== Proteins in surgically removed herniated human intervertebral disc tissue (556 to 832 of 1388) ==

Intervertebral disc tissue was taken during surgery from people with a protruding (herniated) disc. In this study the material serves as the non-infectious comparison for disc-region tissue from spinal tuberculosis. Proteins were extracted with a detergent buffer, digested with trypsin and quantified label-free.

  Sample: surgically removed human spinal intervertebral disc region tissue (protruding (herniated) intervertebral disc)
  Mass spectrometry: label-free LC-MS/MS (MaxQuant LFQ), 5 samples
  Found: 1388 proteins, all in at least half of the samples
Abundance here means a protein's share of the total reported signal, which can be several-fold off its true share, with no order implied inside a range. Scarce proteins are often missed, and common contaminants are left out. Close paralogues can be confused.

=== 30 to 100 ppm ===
  N90-VRC38.08 heavy chain variable region (A0A1W6IYI5)
  Alpha-1B-glycoprotein (A1BG)
  HRV Fab 027-VL (A2IPI6)
  Alcohol dehydrogenase class-3 (ADH5)
  Aflatoxin B1 aldehyde reductase member 2 (AKR7A2)
  ADP-ribosylation factor 1 (ARF1/ARF3)
  Rho GTPase-activating protein 1 (ARHGAP1)
  Actin-related protein 2/3 complex subunit 3 (ARPC3)
  Actin-related protein 2/3 complex subunit 5 (ARPC5)
  Argininosuccinate synthase (ASS1)
  ATP synthase F(1) complex subunit gamma, mitochondrial (ATP5F1C)
  V-type proton ATPase subunit d 1 (ATP6V0D1)
  V-type proton ATPase subunit D (ATP6V1D)
  cDNA FLJ53025, highly similar to Complement C4-B (B7Z1F8)
  Complement C1q subcomponent subunit A (C1QA)
  Calmodulin-3 (CALM3/CALM2/CALM1)
  Calreticulin (CALR)
  Cathelicidin antimicrobial peptide (CAMP)
  Macrophage-capping protein (CAPG)
  F-actin-capping protein subunit alpha-2 (CAPZA2)
  Histone-arginine methyltransferase CARM1 (CARM1)
  Complement factor D (CFD)
  Complement factor I (CFI)
  Galectin-10 (CLC)
  C-type lectin domain family 11 member A (CLEC11A)
  Coatomer subunit alpha (COPA)
  COP9 signalosome complex subunit 4 (COPS4)
  Cytochrome c oxidase subunit 6C (COX6C)
  Carboxypeptidase B2 (CPB2)
  Carboxypeptidase N catalytic chain (CPN1)
  C-reactive protein (CRP)
  C-terminal-binding protein 1 (CTBP1)
  Cathepsin B (CTSB)
  NADH-cytochrome b5 reductase 1 (CYB5R1)
  NADH-cytochrome b5 reductase 3 (CYB5R3)
  Sterol 26-hydroxylase, mitochondrial (CYP27A1)
  Dynactin subunit 1 (DCTN1)
  Spliceosome RNA helicase DDX39B (DDX39B/DDX39A)
  Elongation factor 1-delta (EEF1D)
  Eukaryotic translation initiation factor 3 subunit D (EIF3D)
  Eukaryotic initiation factor 4A-III (EIF4A3)
  Eukaryotic translation initiation factor 5 (EIF5)
  Phenylalanine--tRNA ligase beta subunit (FARSB)
  Ferrochelatase, mitochondrial (FECH)
  Filamin-B (FLNB)
  Ferritin heavy chain (FTH1)
  Vitamin D-binding protein (GC)
  Grancalcin (GCA)
  Gamma-glutamyl hydrolase (GGH)
  Glutamate dehydrogenase 1, mitochondrial (GLUD1/GLUD2)
  Glia maturation factor gamma (GMFG)
  Platelet glycoprotein V (GP5)
  Glycerol-3-phosphate dehydrogenase [NAD(+)], cytoplasmic (GPD1)
  COP9 signalosome complex subunit 1 (GPS1)
  Glutathione peroxidase 3 (GPX3)
  Glutathione S-transferase Mu 3 (GSTM3)
  Histone H1.0 (H1-0)
  Hemoglobin subunit mu (HBM)
  Heterogeneous nuclear ribonucleoproteins C1/C2 (HNRNPC)
  Hemopexin (HPX)
  Peroxisomal multifunctional enzyme type 2 (HSD17B4)
  Serine protease HTRA2, mitochondrial (HTRA2)
  IGK@ protein (IGK@)
  Immunoglobulin lambda variable 1-40 (IGLV1-40)
  Immunoglobulin lambda variable 4-69 (IGLV4-69)
  MICOS complex subunit MIC60 (IMMT)
  Plasma kallikrein (KLKB1)
  Dual specificity mitogen-activated protein kinase kinase 1 (MAP2K1)
  NADP-dependent malic enzyme (ME1)
  Microfibril-associated glycoprotein 4 (MFAP4)
  Melanoma-derived growth regulatory protein (MIA)
  Nucleosome assembly protein 1 like 1 (NAP1L1)
  ATP-dependent (S)-NAD(P)H-hydrate dehydratase (NAXD)
  NAD(P)H-hydrate epimerase (NAXE)
  Protein NipSnap homolog 2 (NIPSNAP2)
  NAD(P) transhydrogenase, mitochondrial (NNT)
  Osteomodulin (OMD)
  Serine/threonine-protein kinase OSR1 (OXSR1)
  Prolyl 4-hydroxylase subunit alpha-1 (P4HA1)
  Pyruvate dehydrogenase E1 component subunit alpha, somatic form, mitochondrial (PDHA1)
  Glucose 1,6-bisphosphate synthase (PGM2L1)
  Phosphoethanolamine/phosphocholine phosphatase (PHOSPHO1)
  Peroxiredoxin-5, mitochondrial (PRDX5)
  cAMP-dependent protein kinase type I-alpha regulatory subunit (PRKAR1A)
  Proteasome subunit alpha type-4 (PSMA4)
  26S proteasome non-ATPase regulatory subunit 1 (PSMD1)
  26S proteasome non-ATPase regulatory subunit 7 (PSMD7)
  Pyrroline-5-carboxylate reductase 3 (PYCR3)
  Small ribosomal subunit protein RACK1 (RACK1)
  Blood group Rh(CE) polypeptide (RHCE)
  Rho-related GTP-binding protein RhoG (RHOG)
  Aminopeptidase B (RNPEP)
  Large ribosomal subunit protein eL19 (RPL19)
  Large ribosomal subunit protein uL24 (RPL26/RPL26L1)
  Large ribosomal subunit protein eL28 (RPL28)
  Large ribosomal subunit protein uL3 (RPL3)
  Large ribosomal subunit protein eL30 (RPL30)
  Large ribosomal subunit protein eL31 (RPL31)
  Large ribosomal subunit protein eL34 (RPL34)
  Large ribosomal subunit protein uL2 (RPL8)
  Large ribosomal subunit protein uL6 (RPL9)
  Small ribosomal subunit protein eS10 (RPS10/RPS10P5)
  Small ribosomal subunit protein eS17 (RPS17)
  Ribosomal protein eS27-like (RPS27L/RPS27)
  Small ribosomal subunit protein eS4, X isoform (RPS4X)
  Deoxynucleoside triphosphate triphosphohydrolase SAMHD1 (SAMHD1)
  Succinate dehydrogenase [ubiquinone] flavoprotein subunit, mitochondrial (SDHA)
  Protein SEC13 homolog (SEC13)
  SEC14-like protein 4 (SEC14L4)
  Thyroxine-binding globulin (SERPINA7)
  Plasma protease C1 inhibitor (SERPING1)
  Small nuclear ribonucleoprotein-associated proteins B and B' (SNRPB/SNRPN)
  Sorbitol dehydrogenase (SORD)
  Sulfide:quinone oxidoreductase, mitochondrial (SQOR)
  Syntaxin-binding protein 2 (STXBP2)
  Succinate--CoA ligase [GDP-forming] subunit beta, mitochondrial (SUCLG2)
  Sulfotransferase 1A1 (SULT1A1/SULT1A2)
  Heterogeneous nuclear ribonucleoprotein Q (SYNCRIP)
  Transaldolase (TALDO1)
  Protein-glutamine gamma-glutamyltransferase 2 (TGM2)
  Metalloproteinase inhibitor 1 (TIMP1)
  Transketolase (TKT)
  Translationally-controlled tumor protein (TPT1)
  Twinfilin-2 (TWF2)
  Thioredoxin (TXN)
  Ubiquitin-associated domain-containing protein 1 (UBAC1)
  UDP-glucose 6-dehydrogenase (UGDH)
  Cytochrome b-c1 complex subunit 6, mitochondrial (UQCRH)
  General vesicular transport factor p115 (USO1)
  Ubiquitin carboxyl-terminal hydrolase 14 (USP14)
  Exportin-7 (XPO7)
  Y-box-binding protein 1 (YBX1)
  14-3-3 protein gamma (YWHAG)

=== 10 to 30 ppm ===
  MS-F1 light chain variable region (A0A0X9V9B3)
  Alanine--tRNA ligase, cytoplasmic (AARS1)
  3-ketoacyl-CoA thiolase, mitochondrial (ACAA2)
  Short-chain specific acyl-CoA dehydrogenase, mitochondrial (ACADS)
  Beta-centractin (ACTR1B)
  Adenosylhomocysteinase (AHCY)
  GTP:AMP phosphotransferase AK3, mitochondrial (AK3)
  AMP deaminase 3 (AMPD3)
  Angiopoietin-related protein 2 (ANGPTL2)
  Rabankyrin-5 (ANKFY1)
  Annexin A3 (ANXA3)
  Annexin A6 (ANXA6)
  AP-2 complex subunit sigma (AP2S1)
  Rho GDP-dissociation inhibitor 2 (ARHGDIB)
  Argininosuccinate lyase (ASL)
  Ubiquitin-like-conjugating enzyme ATG3 (ATG3)
  ATP synthase F(0) complex subunit g, mitochondrial (ATP5MG)
  ATP synthase peripheral stalk subunit b, mitochondrial (ATP5PB)
  V-type proton ATPase subunit H (ATP6V1H)
  Lysosomal alpha-glucosidase (B7Z5V6)
  Branched-chain-amino-acid aminotransferase, cytosolic (BCAT1)
  Bleomycin hydrolase (BLMH)
  Complement component 1 Q subcomponent-binding protein, mitochondrial (C1QBP)
  Calpain-2 catalytic subunit (CAPN2)
  F-actin-capping protein subunit alpha-1 (CAPZA1)
  F-actin-capping protein subunit beta (CAPZB)
  CCN family member 2 (CCN2)
  Chitinase-3-like protein 2 (CHI3L2)
  Charged multivesicular body protein 2a (CHMP2A)
  Charged multivesicular body protein 4a (CHMP4A)
  Charged multivesicular body protein 4b (CHMP4B)
  Creatine kinase U-type, mitochondrial (CKMT1A/CKMT2)
  Cytochrome c oxidase subunit 2 (COX2)
  Carnitine O-palmitoyltransferase 1, liver isoform (CPT1A)
  Tyrosine-protein kinase CSK (CSK)
  Chondroitin sulfate proteoglycan 4 (CSPG4)
  Cysteine and glycine-rich protein 1 (CSRP1)
  CTP synthase 2 (CTPS2)
  Putative hydrolase DDAH2 (DDAH2)
  2,4-dienoyl-CoA reductase [(3E)-enoyl-CoA-producing], mitochondrial (DECR1)
  ATP-dependent RNA helicase DHX15 (DHX15)
  DnaJ homolog subfamily A member 2 (DNAJA2)
  Dedicator of cytokinesis protein 10 (DOCK10)
  Destrin (DSTN)
  Cytoplasmic dynein 1 heavy chain 1 (DYNC1H1)
  Ethylmalonyl-CoA decarboxylase (ECHDC1)
  Enoyl-CoA delta isomerase 1, mitochondrial (ECI1)
  Eukaryotic translation initiation factor 2 subunit 3 (EIF2S3/EIF2S3B)
  Eukaryotic translation initiation factor 5A-1-like (EIF5AL1/EIF5A/EIF5A2)
  Epoxide hydrolase 1 (EPHX1)
  Electron transfer flavoprotein subunit alpha, mitochondrial (ETFA)
  Electron transfer flavoprotein subunit beta (ETFB)
  Phenylalanine--tRNA ligase alpha subunit (FARSA)
  Farnesyl pyrophosphate synthase (FDPS)
  Ketosamine-3-kinase (FN3KRP)
  Glycerol-3-phosphate dehydrogenase, mitochondrial (GPD2)
  Histone H1.10 (H1-10)
  Histone H2A type 2-B (H2AC21)
  Histone H2A.V (H2AZ2/H2AZ1)
  Hydroxyacyl-coenzyme A dehydrogenase, mitochondrial (HADH)
  Heterogeneous nuclear ribonucleoprotein L (HNRNPL)
  Haptoglobin-related protein (HPR)
  Immunoglobulin heavy variable 3-49 (IGHV3-49)
  Immunoglobulin heavy variable 3-72 (IGHV3-72)
  Immunoglobulin heavy variable 6-1 (IGHV6-1)
  Immunoglobulin kappa variable 2-24 (IGKV2-24/IGKV2D-24)
  Immunoglobulin lambda constant 7 (IGLC7)
  Inosine-5'-monophosphate dehydrogenase 2 (IMPDH2)
  Importin-5 (IPO5)
  Inter-alpha-trypsin inhibitor heavy chain H5 (ITIH5)
  Far upstream element-binding protein 2 (KHSRP)
  Galectin-1 (LGALS1)
  Galectin-3 (LGALS3)
  Lysyl oxidase homolog 3 (LOXL3)
  Dual specificity mitogen-activated protein kinase kinase 2 (MAP2K2)
  S-adenosylmethionine synthase isoform type-2 (MAT2A)
  Major vault protein (MVP)
  NEDD8-activating enzyme E1 regulatory subunit (NAE1)
  N-acetyl-D-glucosamine kinase (NAGK)
  Nucleosome assembly protein 1-like 4 (NAP1L4)
  Nucleolin (NCL)
  NADH dehydrogenase [ubiquinone] 1 alpha subcomplex subunit 5 (NDUFA5)
  Protein NipSnap homolog 1 (NIPSNAP1)
  Omega-amidase NIT2 (NIT2)
  Nucleophosmin (NPM1)
  Ornithine aminotransferase, mitochondrial (OAT)
  Alpha-1-acid glycoprotein 1 (ORM1/ORM2)
  Protein disulfide-isomerase (P4HB)
  Protein-arginine deiminase type-2 (PADI2)
  2',5'-phosphodiesterase 12 (PDE12)
  Pyruvate dehydrogenase E1 component subunit beta, mitochondrial (PDHB)
  Peptidoglycan recognition protein 1 (PGLYRP1)
  Phosphopentomutase (PGM2)
  Inorganic pyrophosphatase (PPA1)
  Phosphopantothenate--cysteine ligase (PPCS)
  Protein phosphatase 1 regulatory subunit 7 (PPP1R7)
  Phosphoribosyl pyrophosphate synthase-associated protein 1 (PRPSAP1)
  26S proteasome non-ATPase regulatory subunit 12 (PSMD12)
  Full-length cDNA clone CS0DD006YL02 of Neuroblastoma of Homo sapiens (human) (Q86TT1)
  Tubulin beta chain (Q8IWP6)
  Ras-related protein Rab-5B (RAB5B)
  Ras-related protein Rab-7a (RAB7A)
  Ras-related protein Rap-2b (RAP2B)
  Resistin (RETN)
  Transforming protein RhoA (RHOA)
  Large ribosomal subunit protein uL16 (RPL10)
  Large ribosomal subunit protein uL22 (RPL17)
  Large ribosomal subunit protein eL20 (RPL18A)
  Large ribosomal subunit protein uL14 (RPL23)
  Large ribosomal subunit protein uL15 (RPL27A)
  Large ribosomal subunit protein uL18 (RPL5)
  Large ribosomal subunit protein P2 (RPLP2)
  Small ribosomal subunit protein uS19 (RPS15)
  Small ribosomal subunit protein uS8 (RPS15A)
  Small ribosomal subunit protein uS10 (RPS20)
  Putative ribosomal protein eS26-like (RPS26P11/RPS26)
  Small ribosomal subunit protein eS8 (RPS8)
  Small ribosomal subunit protein uS4 (RPS9)
  Protein S100-A10 (S100A10)
  Protein S100-A12 (S100A12)
  Semaphorin-3A (SEMA3A)
  Septin-2 (SEPTIN2)
  Serpin B6 (SERPINB6)
  Plasminogen activator inhibitor 1 (SERPINE1)
  Serpin H1 (SERPINH1)
  Splicing factor, proline- and glutamine-rich (SFPQ)
  Sex hormone-binding globulin (SHBG)
  Tricarboxylate transport protein, mitochondrial (SLC25A1)
  Mitochondrial 2-oxoglutarate/malate carrier protein (SLC25A11)
  Solute carrier family 25 member 3 (SLC25A3)
  Spermidine synthase (SRM)
  Transgelin-2 (TAGLN2)
  TAR DNA-binding protein 43 (TARDBP)
  Translocator protein (TSPO)
  Thiosulfate sulfurtransferase (TST)
  Tetratricopeptide repeat protein 38 (TTC38)
  Thioredoxin domain-containing protein 5 (TXNDC5)
  Thioredoxin reductase 1, cytoplasmic (TXNRD1)
  NEDD8-activating enzyme E1 catalytic subunit (UBA3)
  Ubiquitin-conjugating enzyme E2 N (UBE2N/UBE2NL)
  Ubiquitin-conjugating enzyme E2 variant 1 (UBE2V1)
  Cytochrome b-c1 complex subunit 2, mitochondrial (UQCRC2)
  X-ray repair cross-complementing protein 5 (XRCC5)
  14-3-3 protein epsilon (YWHAE)